NCU05650 Karyopherin Kap123 in Neurospora crassa [Q7S610]

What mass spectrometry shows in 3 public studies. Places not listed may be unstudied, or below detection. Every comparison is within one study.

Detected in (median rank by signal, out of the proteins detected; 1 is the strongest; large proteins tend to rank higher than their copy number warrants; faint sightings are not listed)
- mycelium | #440 of 3600 (1 study)
- cultured cells | #570 of 3200 (2 studies, 160 to 980)
- conidia | #680 of 3600 (1 study)